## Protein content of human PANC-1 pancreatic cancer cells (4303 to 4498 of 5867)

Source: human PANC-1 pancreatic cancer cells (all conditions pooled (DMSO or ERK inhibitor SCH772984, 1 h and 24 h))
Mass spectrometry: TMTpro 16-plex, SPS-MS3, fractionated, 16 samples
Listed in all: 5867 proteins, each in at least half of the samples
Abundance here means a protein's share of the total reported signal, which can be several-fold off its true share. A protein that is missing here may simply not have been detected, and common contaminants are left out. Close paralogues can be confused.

NGLY1 – Peptide-N(4)-(N-acetyl-beta-glucosaminyl)asparagine amidase  13 ppm
CCDC59 – Thyroid transcription factor 1-associated protein 26  13 ppm
TNRC6A – Trinucleotide repeat-containing gene 6A protein  13 ppm
MARK3 – MAP/microtubule affinity-regulating kinase 3  13 ppm
EMB – Embigin  13 ppm
KCTD18 – BTB/POZ domain-containing protein KCTD18  13 ppm
SERGEF – Secretion-regulating guanine nucleotide exchange factor  13 ppm
SCLY – Selenocysteine lyase  13 ppm
EDEM3 – ER degradation-enhancing alpha-mannosidase-like protein 3  13 ppm
TAF10 – Transcription initiation factor TFIID subunit 10  13 ppm
TIPIN – TIMELESS-interacting protein  13 ppm
ARL4C – ADP-ribosylation factor-like protein 4C  13 ppm
MSMO1 – Methylsterol monooxygenase 1  13 ppm
TTF1 – Transcription termination factor 1  13 ppm
MUL1 – Mitochondrial ubiquitin ligase activator of NFKB 1  13 ppm
CLP1 – Polyribonucleotide 5'-hydroxyl-kinase Clp1  13 ppm
RFX1 – MHC class II regulatory factor RFX1  13 ppm
DENND5A – DENN domain-containing protein 5A  13 ppm
SDHAF4 – Succinate dehydrogenase assembly factor 4, mitochondrial  13 ppm
NCK2 – Cytoplasmic protein NCK2  13 ppm
KIAA1191 – Putative monooxygenase p33MONOX  13 ppm
GABARAP – Gamma-aminobutyric acid receptor-associated protein  13 ppm
PEX5 – Peroxisomal targeting signal 1 receptor  13 ppm
NTN4 – Netrin-4  13 ppm
BNIP1 – Vesicle transport protein SEC20  13 ppm
C1orf52 – UPF0690 protein C1orf52  13 ppm
CHST14 – Carbohydrate sulfotransferase 14  13 ppm
CTDSPL2 – CTD small phosphatase-like protein 2  13 ppm
SLC20A1 – Sodium-dependent phosphate transporter 1  13 ppm
MTMR6 – Phosphatidylinositol-3,5-bisphosphate 3-phosphatase MTMR6  13 ppm
UBE2E1 – Ubiquitin-conjugating enzyme E2 E1  13 ppm
PAXIP1 – PAX-interacting protein 1  13 ppm
SPRYD7 – SPRY domain-containing protein 7  13 ppm
TMEM65 – Transmembrane protein 65  13 ppm
COMMD5 – COMM domain-containing protein 5  13 ppm
YIPF6 – Protein YIPF6  13 ppm
CHFR – E3 ubiquitin-protein ligase CHFR  13 ppm
MIF4GD – MIF4G domain-containing protein  13 ppm
TTC5 – Tetratricopeptide repeat protein 5  13 ppm
RBCK1 – RanBP-type and C3HC4-type zinc finger-containing protein 1  13 ppm
MRPS14 – Small ribosomal subunit protein uS14m  13 ppm
TRIM14 – Tripartite motif-containing protein 14  13 ppm
B3GLCT – Beta-1,3-glucosyltransferase  13 ppm
PLPP1 – Phospholipid phosphatase 1  13 ppm
TTF2 – Transcription termination factor 2  13 ppm
SELENOM – Selenoprotein M  13 ppm
VKORC1 – Vitamin K epoxide reductase complex subunit 1  13 ppm
CEP250 – Centrosome-associated protein CEP250  13 ppm
PRKAA2 – 5'-AMP-activated protein kinase catalytic subunit alpha-2  13 ppm
RGS19 – Regulator of G-protein signaling 19  13 ppm
NFX1 – Transcriptional repressor NF-X1  13 ppm
DTD1 – D-aminoacyl-tRNA deacylase 1  13 ppm
CRIPT – Cysteine-rich PDZ-binding protein  13 ppm
DUS1L – tRNA-dihydrouridine(16/17) synthase [NAD(P)(+)]-like  13 ppm
HDAC3 – Histone deacetylase 3  13 ppm
PHYH – Phytanoyl-CoA dioxygenase, peroxisomal  13 ppm
FNTB – Protein farnesyltransferase subunit beta  13 ppm
CMSS1 – Protein CMSS1  13 ppm
BID – BH3-interacting domain death agonist  13 ppm
VPS37A – Vacuolar protein sorting-associated protein 37A  13 ppm
PEDS1 – Plasmanylethanolamine desaturase 1  13 ppm
KBTBD2 – Kelch repeat and BTB domain-containing protein 2  13 ppm
DAD1 – Dolichyl-diphosphooligosaccharide--protein glycosyltransferase subunit DAD1  13 ppm
PIK3CB – Phosphatidylinositol 4,5-bisphosphate 3-kinase catalytic subunit beta isoform  13 ppm
DDX28 – Probable ATP-dependent RNA helicase DDX28  13 ppm
CTSV – Cathepsin L2  13 ppm
FLVCR1 – Choline/ethanolamine transporter FLVCR1  13 ppm
ABHD17B – Alpha/beta hydrolase domain-containing protein 17B  13 ppm
TTPAL – Alpha-tocopherol transfer protein-like  13 ppm
SETD2 – Histone-lysine N-methyltransferase SETD2  13 ppm
SRBD1 – S1 RNA-binding domain-containing protein 1  13 ppm
ABCB10 – ATP-binding cassette sub-family B member 10, mitochondrial  13 ppm
ACOT13 – Acyl-coenzyme A thioesterase 13  13 ppm
MIS12 – Protein MIS12 homolog  13 ppm
TBC1D25 – TBC1 domain family member 25  13 ppm
NOL3 – Nucleolar protein 3  13 ppm
ANTXR1 – Anthrax toxin receptor 1  13 ppm
SEMA3C – Semaphorin-3C  13 ppm
SECISBP2L – Selenocysteine insertion sequence-binding protein 2-like  13 ppm
EMC10 – ER membrane protein complex subunit 10  13 ppm
FXN – Frataxin, mitochondrial  13 ppm
COG6 – Conserved oligomeric Golgi complex subunit 6  13 ppm
IP6K1 – Inositol hexakisphosphate kinase 1  13 ppm
TRERF1 – Transcriptional-regulating factor 1  13 ppm
CDAN1 – Codanin-1  13 ppm
MB – Myoglobin  13 ppm
CRIM1 – Cysteine-rich motor neuron 1 protein  13 ppm
SHPK – Sedoheptulokinase  13 ppm
MAPRE3 – Microtubule-associated protein RP/EB family member 3  13 ppm
GOLGA1 – Golgin subfamily A member 1  13 ppm
GPR89B/GPR89A – Golgi pH regulator B  13 ppm
TTC19 – Tetratricopeptide repeat protein 19, mitochondrial  12 ppm
POLE2 – DNA polymerase epsilon subunit 2  12 ppm
DDA1 – DET1- and DDB1-associated protein 1  12 ppm
EI24 – Etoposide-induced protein 2.4 homolog  12 ppm
BCOR – BCL-6 corepressor  12 ppm
PDE4DIP – Myomegalin  12 ppm
TCEAL1 – Transcription elongation factor A protein-like 1  12 ppm
TIMM29 – Mitochondrial import inner membrane translocase subunit Tim29  12 ppm
AGTRAP – Type-1 angiotensin II receptor-associated protein  12 ppm
ZNF146 – Zinc finger protein OZF  12 ppm
FBXL12 – F-box/LRR-repeat protein 12  12 ppm
BRF1 – Transcription factor IIIB 90 kDa subunit  12 ppm
CD276 – CD276 antigen  12 ppm
PAAT – ATPase PAAT  12 ppm
BEND3 – BEN domain-containing protein 3  12 ppm
CDK5RAP1 – Mitochondrial tRNA methylthiotransferase CDK5RAP1  12 ppm
NSMCE1 – Non-structural maintenance of chromosomes element 1 homolog  12 ppm
TCAF2 – TRPM8 channel-associated factor 2  12 ppm
BORCS5 – BLOC-1-related complex subunit 5  12 ppm
RAD17 – Cell cycle checkpoint protein RAD17  12 ppm
BLTP2 – Bridge-like lipid transfer protein family member 2  12 ppm
RWDD4 – RWD domain-containing protein 4  12 ppm
USP33 – Ubiquitin carboxyl-terminal hydrolase 33  12 ppm
KIF1B – Kinesin-like protein KIF1B  12 ppm
DRAP1 – Dr1-associated corepressor  12 ppm
ADAM17 – Disintegrin and metalloproteinase domain-containing protein 17  12 ppm
RFLNB – Refilin-B  12 ppm
FEM1B – Protein fem-1 homolog B  12 ppm
TPBG – Trophoblast glycoprotein  12 ppm
CNOT4 – CCR4-NOT transcription complex subunit 4  12 ppm
TENT5A – Terminal nucleotidyltransferase 5A  12 ppm
TFPT – TCF3 fusion partner  12 ppm
BLOC1S2 – Biogenesis of lysosome-related organelles complex 1 subunit 2  12 ppm
GATM – Glycine amidinotransferase, mitochondrial  12 ppm
TMED8 – Protein TMED8  12 ppm
CPNE7 – Copine-7  12 ppm
MINK1 – Misshapen-like kinase 1  12 ppm
MBLAC2 – Acyl-coenzyme A thioesterase MBLAC2  12 ppm
WDR87 – WD repeat-containing protein 87  12 ppm
PITPNC1 – Cytoplasmic phosphatidylinositol transfer protein 1  12 ppm
PIP4P1 – Type 1 phosphatidylinositol 4,5-bisphosphate 4-phosphatase  12 ppm
DMAC2L – ATP synthase subunit s, mitochondrial  12 ppm
MMGT1 – ER membrane protein complex subunit 5  12 ppm
WNT5B – Protein Wnt-5b  12 ppm
MRPL27 – Large ribosomal subunit protein bL27m  12 ppm
BTBD1 – BTB/POZ domain-containing protein 1  12 ppm
ERO1B – ERO1-like protein beta  12 ppm
CASZ1 – Zinc finger protein castor homolog 1  12 ppm
CMC2 – COX assembly mitochondrial protein 2 homolog  12 ppm
PTPMT1 – Phosphatidylglycerophosphatase and protein-tyrosine phosphatase 1  12 ppm
SLC25A46 – Mitochondrial outer membrane protein SLC25A46  12 ppm
CNST – Consortin  12 ppm
SH3D19 – SH3 domain-containing protein 19  12 ppm
DNASE2 – Deoxyribonuclease-2-alpha  12 ppm
TMA16 – Translation machinery-associated protein 16  12 ppm
DEGS1 – Sphingolipid delta(4)-desaturase DES1  12 ppm
TVP23B/TVP23C – Golgi apparatus membrane protein TVP23 homolog B  12 ppm
TGS1 – Trimethylguanosine synthase  12 ppm
ELOVL5 – Very long chain fatty acid elongase 5  12 ppm
RIOX1 – Ribosomal oxygenase 1  12 ppm
DTL – Denticleless protein homolog  12 ppm
PDE3B – cGMP-inhibited 3',5'-cyclic phosphodiesterase 3B  12 ppm
ITGB3 – Integrin beta-3  12 ppm
CENPB – Major centromere autoantigen B  12 ppm
PIP4P2 – Type 2 phosphatidylinositol 4,5-bisphosphate 4-phosphatase  12 ppm
ATG13 – Autophagy-related protein 13  12 ppm
WDR55 – WD repeat-containing protein 55  12 ppm
SCRN3 – Secernin-3  12 ppm
LAMB2 – Laminin subunit beta-2  12 ppm
NOP10 – H/ACA ribonucleoprotein complex subunit 3  12 ppm
EIF5A2 – Eukaryotic translation initiation factor 5A-2  12 ppm
PLEKHF1 – Pleckstrin homology domain-containing family F member 1  12 ppm
C2CD5 – C2 domain-containing protein 5  12 ppm
BET1L – BET1-like protein  12 ppm
GPATCH2 – G patch domain-containing protein 2  12 ppm
MRPL35 – Large ribosomal subunit protein bL35m  12 ppm
PXK – PX domain-containing protein kinase-like protein  12 ppm
RP9 – Retinitis pigmentosa 9 protein  12 ppm
TMEM63B – Mechanosensitive cation channel TMEM63B  12 ppm
BAP1 – Ubiquitin carboxyl-terminal hydrolase BAP1  11 ppm
SPDL1 – Protein Spindly  11 ppm
TMEM70 – Transmembrane protein 70, mitochondrial  11 ppm
ASNSD1 – Asparagine synthetase domain-containing protein 1  11 ppm
ZNF609 – Zinc finger protein 609  11 ppm
ARID4A – AT-rich interactive domain-containing protein 4A  11 ppm
SUSD5 – Sushi domain-containing protein 5  11 ppm
MRGBP – MRG/MORF4L-binding protein  11 ppm
ARL14EP – ARL14 effector protein  11 ppm
DDHD2 – Triacylglycerol hydrolase DDHD2  11 ppm
KIAA1143 – Uncharacterized protein KIAA1143  11 ppm
AP1S3 – AP-1 complex subunit sigma-3  11 ppm
ARK2N – Protein ARK2N  11 ppm
CLASRP – CLK4-associating serine/arginine rich protein  11 ppm
CTC1 – CST complex subunit CTC1  11 ppm
CCNT2 – Cyclin-T2  11 ppm
LIN9 – Protein lin-9 homolog  11 ppm
PLCE1 – 1-phosphatidylinositol 4,5-bisphosphate phosphodiesterase epsilon-1  11 ppm
NIPA2 – Magnesium transporter NIPA2  11 ppm
TRMT2A – tRNA (uracil-5-)-methyltransferase homolog A  11 ppm
MAGED1 – Melanoma-associated antigen D1  11 ppm
CYBC1 – Cytochrome b-245 chaperone 1  11 ppm
TRAF6 – TNF receptor-associated factor 6  11 ppm
DPP8 – Dipeptidyl peptidase 8  11 ppm
DGKE – Diacylglycerol kinase epsilon  11 ppm
KIAA2013 – Uncharacterized protein KIAA2013  11 ppm